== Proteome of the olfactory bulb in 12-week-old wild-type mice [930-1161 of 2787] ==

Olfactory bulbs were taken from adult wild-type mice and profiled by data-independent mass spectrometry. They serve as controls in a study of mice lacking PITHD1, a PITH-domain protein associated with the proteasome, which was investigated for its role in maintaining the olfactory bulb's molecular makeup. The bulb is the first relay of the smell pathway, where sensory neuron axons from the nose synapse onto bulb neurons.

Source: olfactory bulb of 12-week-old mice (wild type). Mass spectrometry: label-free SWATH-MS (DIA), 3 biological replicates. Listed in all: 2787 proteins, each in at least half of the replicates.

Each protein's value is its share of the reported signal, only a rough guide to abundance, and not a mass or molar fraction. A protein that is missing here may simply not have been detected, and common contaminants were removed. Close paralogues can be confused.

Pgm2l1: 0.017%; Psma1: 0.017%; Prkar1a: 0.017%; Plcxd3: 0.017%; Ndufa6: 0.017%; Sf3a1: 0.017%; Gpx4: 0.017%; Gucy1b1: 0.017%; Bsn: 0.017%; Smap1: 0.017%; Ppp1ca: 0.017%; Smarcc2: 0.017%; Xpnpep1: 0.017%; Clip2: 0.017%.
Enoph1: 0.017%; Lypla2: 0.017%; Ppm1h: 0.017%; Pclo: 0.017%; Snx12: 0.017%; Mapre2: 0.017%; Ube2m: 0.017%; Acadvl: 0.017%; Kcnj10: 0.017%; Syngap1: 0.017%; Fus: 0.017%; Wdr13: 0.017%; Usp14: 0.017%; Mog: 0.017%.
Scrn3: 0.017%; Set: 0.017%; Hnrnpr: 0.017%; Cops7a: 0.017%; Uchl3: 0.017%; Eif4b: 0.017%; Mccc1: 0.017%; Slc17a7: 0.017%; Spr: 0.017%; Psmc4: 0.017%; Ppa2: 0.017%; Icam5: 0.017%; Gsk3b: 0.017%; Cnn3: 0.017%.
Acot9: 0.016%; Mtnd5: 0.016%; Kbtbd11: 0.016%; Apoa4: 0.016%; Gja1: 0.016%; Psmd14: 0.016%; Mtnd4: 0.016%; Snap47: 0.016%; Cryl1: 0.016%; Pfdn2: 0.016%; Gstz1: 0.016%; Prpsap2: 0.016%; Snx2: 0.016%; Dlg4: 0.016%.
Asah1: 0.016%; Eif5a: 0.016%; Vbp1: 0.016%; Rpl22: 0.016%; Arcn1: 0.016%; Rab6b: 0.016%; Stam: 0.016%; Rps24: 0.016%; Snd1: 0.016%; Acads: 0.016%; Capza1: 0.016%; Phf24: 0.016%; Lrrc59: 0.016%; Rab5c: 0.016%.
Gucy1a1: 0.016%; Sult1d1: 0.016%; Rpl18: 0.016%; Arpc5: 0.016%; Sf3b1: 0.016%; Ppp3r1: 0.016%; Tmx2: 0.016%; Meis2: 0.016%; Hibch: 0.016%; Rbm14: 0.016%; Psmd8: 0.016%; Dnaja1: 0.016%; Tars1: 0.016%; Arfgap1: 0.016%.
Ckap5: 0.016%; Myo6: 0.015%; Apex1: 0.015%; Pnmal2: 0.015%; Grhpr: 0.015%; Psmd7: 0.015%; Srrm2: 0.015%; Glrx3: 0.015%; Dlg2: 0.015%; Kcnab2: 0.015%; Snx3: 0.015%; Ptgr2: 0.015%; Crkl: 0.015%; Rps9: 0.015%.
Gdap1: 0.015%; Setd7: 0.015%; Sf1: 0.015%; Eif5: 0.015%; Chchd6: 0.015%; Sub1: 0.015%; Ndufb11: 0.015%; Ahnak: 0.015%; Sec24c: 0.015%; Oga: 0.015%; Add1: 0.015%; Mgll: 0.015%; Isyna1: 0.015%; Gart: 0.015%.
Sipa1l1: 0.015%; Tpd52: 0.015%; Gnas: 0.015%; Akap12: 0.015%; Hcfc1: 0.015%; Tpm4: 0.015%; Lancl1: 0.015%; Mlf2: 0.015%; Acad8: 0.015%; Dnajc5: 0.015%; Vars1: 0.015%; Gnal: 0.015%; Hsd17b11: 0.015%; Rad23b: 0.015%.
Vat1l: 0.015%; Rars1: 0.015%; Dctn4: 0.015%; Cyb5b: 0.015%; Magi1: 0.015%; Mat2b: 0.015%; Dcps: 0.014%; Adss2: 0.014%; Ube2l3: 0.014%; Cst3: 0.014%; Ndrg1: 0.014%; Map1s: 0.014%; Ap3m2: 0.014%; Thnsl1: 0.014%.
Hars1: 0.014%; Aldh1b1: 0.014%; Cttnbp2: 0.014%; Them4: 0.014%; Rps15a: 0.014%; Eif3e: 0.014%; Agk: 0.014%; Selenbp1: 0.014%; Atp1b3: 0.014%; Epdr1: 0.014%; Clic1: 0.014%; Camk1: 0.014%; Trappc4: 0.014%; Ddx19a: 0.014%.
Psd3: 0.014%; Atl1: 0.014%; Tsr2: 0.014%; Ppp5c: 0.014%; Stoml2: 0.014%; Gna11: 0.014%; Abhd11: 0.014%; Ube2k: 0.014%; Crmp1: 0.014%; Rps4x: 0.014%; Rpl14: 0.014%; Clybl: 0.014%; Eif3c: 0.014%; Uqcrh: 0.014%.
Ndufs5: 0.014%; Rps12: 0.014%; Pithd1: 0.014%; Safb: 0.014%; Snrpd2: 0.014%; Prkcsh: 0.014%; Copb1: 0.014%; Cryz: 0.014%; Amacr: 0.014%; Cuta: 0.014%; Fahd2a: 0.014%; Rasa3: 0.014%; Sorbs1: 0.014%; Snrnp200: 0.014%.
Acat2: 0.014%; Atad3a: 0.014%; Cirbp: 0.014%; Pafah1b3: 0.014%; Erc2: 0.014%; Twf1: 0.014%; Rpl12: 0.013%; Cab39: 0.013%; Vapb: 0.013%; Cp: 0.013%; Hapln1: 0.013%; Map6d1: 0.013%; Adgrl1: 0.013%; Mtch1: 0.013%.
Hnrnph3: 0.013%; Cmas: 0.013%; Cops6: 0.013%; Gdap1l1: 0.013%; Dctn3: 0.013%; Rogdi: 0.013%; Kif1a: 0.013%; Pdk2: 0.013%; Rpl24: 0.013%; Usp7: 0.013%; Tsnax: 0.013%; Strn3: 0.013%; Septin6: 0.013%; Sarnp: 0.013%.
Hexb: 0.013%; Ppp2r5d: 0.013%; Sugt1: 0.013%; Lgalsl: 0.013%; Inpp4a: 0.013%; Pip4k2b: 0.013%; Nbea: 0.013%; Mtcl3: 0.013%; Rps3a: 0.013%; Rala: 0.013%; Alad: 0.013%; Nlgn2: 0.013%; Hsd17b12: 0.013%; Rab27b: 0.013%.
Syncrip: 0.013%; Cul5: 0.013%; Ca1: 0.013%; Tjp1: 0.013%; Tagln: 0.013%; Col1a2: 0.013%; Plpp3: 0.013%; Chchd3: 0.013%.